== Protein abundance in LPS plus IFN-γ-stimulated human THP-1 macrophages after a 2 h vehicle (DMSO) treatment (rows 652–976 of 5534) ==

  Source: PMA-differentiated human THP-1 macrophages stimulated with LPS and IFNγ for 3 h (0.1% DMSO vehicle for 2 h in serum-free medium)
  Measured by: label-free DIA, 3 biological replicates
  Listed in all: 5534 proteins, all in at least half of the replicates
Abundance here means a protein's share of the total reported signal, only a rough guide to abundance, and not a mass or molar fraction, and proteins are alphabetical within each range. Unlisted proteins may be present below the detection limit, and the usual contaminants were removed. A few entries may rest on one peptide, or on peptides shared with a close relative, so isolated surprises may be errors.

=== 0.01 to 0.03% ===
  ABCE1 [P61221]
  ACAA2 [P42765]
  ACAP2 [Q15057]
  ACAT2 [Q9BWD1]
  ACO2 [Q99798]
  ACOD1 [A6NK06]
  ACP1 [P24666]
  ADAR [P55265]
  ADH5 [P11766]
  ADNP [Q9H2P0]
  ADPGK [Q9BRR6]
  ADRM1 [Q16186]
  ADSS2 [P30520]
  AGPS [O00116]
  AHSA1 [O95433]
  AIFM1 [O95831]
  AIMP1 [Q12904]
  AKR1A1 [P14550]
  AKR1B1 [P15121]
  AKR7A2 [O43488]
  ALDH2 [P05091]
  ALDH6A1 [Q02252]
  AP2M1 [Q96CW1]
  ARF4 [P18085]
  ARF5 [P84085]
  ARHGAP1 [Q07960]
  ARID1A [O14497]
  ASS1 [P00966]
  ATP1B3 [P54709]
  ATP5F1E/ATP5F1EP2 [P56381]
  ATP5MJ [P56378]
  ATP6V0D1 [P61421]
  BLVRB [P30043]
  BOLA2 [Q9H3K6]
  BRIX1 [Q8TDN6]
  BTF3 [P20290]
  BUB3 [O43684]
  BZW1 [Q7L1Q6]
  C8orf33 [Q9H7E9]
  CAMK2D [Q13557]
  CAPN1 [P07384]
  CARHSP1 [Q9Y2V2]
  CCAR2 [Q8N163]
  CD36 [P16671]
  CD70 [P32970]
  CDV3 [Q9UKY7]
  CELF2 [O95319]
  CHCHD2 [Q9Y6H1]
  CIRBP [Q14011]
  CKAP4 [Q07065]
  CLIC4 [Q9Y696]
  CLTB [P09497]
  CMC1 [Q7Z7K0]
  CMPK2 [Q5EBM0]
  CNP [P09543]
  COPB2 [P35606]
  COX20 [Q5RI15]
  CPM [P14384]
  CPNE1 [Q99829]
  CPT2 [P23786]
  CRTAP [O75718]
  CRYBG1 [Q9Y4K1]
  CSE1L [P55060]
  CSK [P41240]
  CTSH [P09668]
  CTSL [P07711]
  DARS1 [P14868]
  DAZAP1 [Q96EP5]
  DCAF13 [Q9NV06]
  DDB1 [Q16531]
  DDX1 [Q92499]
  DDX18 [Q9NVP1]
  DDX21 [Q9NR30]
  DIABLO [Q9NR28]
  DKC1 [O60832]
  DNAJA2 [O60884]
  DNAJC8 [O75937]
  DNM2 [P50570]
  DPP7 [Q9UHL4]
  DSTN [P60981]
  DTYMK [P23919]
  DUT [P33316]
  DYNC1H1 [Q14204]
  DYNC1I2 [Q13409]
  EBP [Q15125]
  EDF1 [O60869]
  EFTUD2 [Q15029]
  EHD4 [Q9H223]
  EIF3A [Q14152]
  EIF3C [Q99613]
  EIF3F [O00303]
  EIF3G [O75821]
  EIF3I [Q13347]
  EIF3K [Q9UBQ5]
  EIF3L [Q9Y262]
  EIF4A2 [Q14240]
  EIF4B [P23588]
  EIF4EBP1 [Q13541]
  EIF5 [P55010]
  EIF6 [P56537]
  ESYT2 [A0FGR8]
  ETF1 [P62495]
  FARSB [Q9NSD9]
  FCGR1BP [Q92637]
  FCGRT [P55899]
  FEN1 [P39748]
  FKBP1A [P62942]
  FKBP3 [Q00688]
  G3BP2 [Q9UN86]
  GALM [Q96C23]
  GAR1 [Q9NY12]
  GBE1 [Q04446]
  GBP5 [Q96PP8]
  GLOD4 [Q9HC38]
  GLS [O94925]
  GLUD1 [P00367]
  GNAI3 [P08754]
  GNPDA1 [P46926]
  GRPEL1 [Q9HAV7]
  GSPT2 [Q8IYD1]
  GSR [P00390]
  GSTM1 [P09488]
  H2BK1 [A0A2R8Y619]
  HARS1 [P12081]
  HDAC1 [Q13547]
  HLA-B [P01889]
  HLA-C [P10321]
  HMGB3 [O15347]
  HNRNPH2 [P55795]
  HNRNPUL1 [Q9BUJ2]
  HSD17B10 [Q99714]
  HSD17B11 [Q8NBQ5]
  IDH1 [O75874]
  IDH3A [P50213]
  IFI16 [Q16666]
  IFIT3 [O14879]
  IGF2BP3 [O00425]
  IPO5 [O00410]
  IPO7 [O95373]
  IST1 [P53990]
  ITGAM [P11215]
  IVD [P26440]
  KCNAB2 [Q13303]
  KCTD12 [Q96CX2]
  LAMP2 [P13473]
  LAMTOR1 [Q6IAA8]
  LAMTOR5 [O43504]
  LMNB2 [Q03252]
  LRPAP1 [P30533]
  LRRC47 [Q8N1G4]
  LRRFIP1 [Q32MZ4]
  LSM4 [Q9Y4Z0]
  LUC7L2 [Q9Y383]
  LYN [P07948]
  MAP2K2 [P36507]
  MAP4 [P27816]
  MAT2A [P31153]
  MCFD2 [Q8NI22]
  MCM2 [P49736]
  MCM3 [P25205]
  MCM4 [P33991]
  MCM5 [P33992]
  MCM6 [Q14566]
  MCM7 [P33993]
  ME2 [P23368]
  MESD [Q14696]
  MLEC [Q14165]
  MNDA [P41218]
  MRPL11 [Q9Y3B7]
  MTHFD2 [P13995]
  MYO1F [O00160]
  MYO5A [Q9Y4I1]
  NAA10 [P41227]
  NAA50 [Q9GZZ1]
  NAGA [P17050]
  NAMPT [P43490]
  NAXE [Q8NCW5]
  NDRG1 [Q92597]
  NDRG2 [Q9UN36]
  NDUFA4 [O00483]
  NDUFB11 [Q9NX14]
  NIBAN1 [Q9BZQ8]
  NNT [Q13423]
  NOMO1 [Q15155]
  NOP58 [Q9Y2X3]
  NPEPPS [P55786]
  NRAS [P01111]
  NUCB1 [Q02818]
  OAS2 [P29728]
  P3H1 [Q32P28]
  PABPN1 [Q86U42]
  PACSIN2 [Q9UNF0]
  PARP9 [Q8IXQ6]
  PCBP2 [Q15366]
  PCNP [Q8WW12]
  PDCD5 [O14737]
  PECAM1 [P16284]
  PFDN2 [Q9UHV9]
  PFDN6 [O15212]
  PGRMC1 [O00264]
  PITPNB [P48739]
  PLGRKT [Q9HBL7]
  PLOD3 [O60568]
  PNN [Q9H307]
  PPA1 [Q15181]
  PPP1CA [P62136]
  PPP3CA [Q08209]
  PRKCD [Q05655]
  PRMT1 [Q99873]
  PRPF40A [O75400]
  PRPF8 [Q6P2Q9]
  PRPS2 [P11908]
  PSMB10 [P40306]
  PSMB4 [P28070]
  PSMC1 [P62191]
  PSMC2 [P35998]
  PSMC5 [P62195]
  PSMC6 [P62333]
  PSMD1 [Q99460]
  PSMD11 [O00231]
  PSMD13 [Q9UNM6]
  PSMD14 [O00487]
  PSMD2 [Q13200]
  PSMD4 [P55036]
  PSMD6 [Q15008]
  PSMD7 [P51665]
  PUF60 [Q9UHX1]
  PYCR2 [Q96C36]
  PYGL [P06737]
  QKI [Q96PU8]
  RAB13 [P51153]
  RAB1B [Q9H0U4]
  RAB6A [P20340]
  RAB8A [P61006]
  RALB [P11234]
  RAP2C [Q9Y3L5]
  RARS1 [P54136]
  RNASET2 [O00584]
  RNPS1 [Q15287]
  RPF2 [Q9H7B2]
  RPL37A [P61513]
  RUVBL2 [Q9Y230]
  SAE1 [Q9UBE0]
  SARNP [P82979]
  SARS1 [P49591]
  SCARB2 [Q14108]
  SEC23B [Q15437]
  SEC61G [P60059]
  SEC63 [Q9UGP8]
  SEPTIN11 [Q9NVA2]
  SEPTIN9 [Q9UHD8]
  SERPINB1 [P30740]
  SF3A1 [Q15459]
  SF3A2 [Q15428]
  SF3A3 [Q12874]
  SF3B1 [O75533]
  SF3B3 [Q15393]
  SLC1A5 [Q15758]
  SLC25A11 [Q02978]
  SLC3A2 [P08195]
  SNRPE [P62304]
  SNX5 [Q9Y5X3]
  SPCS2 [Q15005]
  SPCS3 [P61009]
  SPN [P16150]
  SRM [P19623]
  SRP72 [O76094]
  SRPRA [P08240]
  SRSF10 [O75494]
  SSR4 [P51571]
  STAM2 [O75886]
  STK10 [O94804]
  STOML2 [Q9UJZ1]
  STRAP [Q9Y3F4]
  STT3A [P46977]
  STT3B [Q8TCJ2]
  STXBP2 [Q15833]
  SUCLG2 [Q96I99]
  SUGT1 [Q9Y2Z0]
  SUMO1 [P63165]
  SUPT16H [Q9Y5B9]
  SURF4 [O15260]
  TACC1 [O75410]
  TAOK3 [Q9H2K8]
  TAP1 [Q03518]
  TAP2 [Q03519]
  TARDBP [Q13148]
  TFG [Q92734]
  TFRC [P02786]
  THRAP3 [Q9Y2W1]
  TIMM13 [Q9Y5L4]
  TIPRL [O75663]
  TMCO1 [Q9UM00]
  TMED2 [Q15363]
  TMED4 [Q7Z7H5]
  TMEM33 [P57088]
  TMEM43 [Q9BTV4]
  TMOD3 [Q9NYL9]
  TMT1B [Q6UX53]
  TOMM70 [O94826]
  TOP2A [P11388]
  TPCN1 [Q9ULQ1]
  TPM3 [P06753]
  TRAP1 [Q12931]
  TRIM25 [Q14258]
  TSPO [P30536]
  TTC4 [O95801]
  TXN2 [Q99757]
  TXNDC17 [Q9BRA2]
  TXNDC5 [Q8NBS9]
  TXNRD1 [Q16881]
  TYMP [P19971]
  UBE2M [P61081]
  UFC1 [Q9Y3C8]
  UFM1 [P61960]
  UGGT1 [Q9NYU2]
  UGP2 [Q16851]
  UQCC1 [Q9NVA1]
  UQCRFS1 [P47985]
  USP14 [P54578]
  VPS35 [Q96QK1]
  VPS4B [O75351]
  XPNPEP1 [Q9NQW7]
  XPO1 [O14980]
  ZC3H11A [O75152]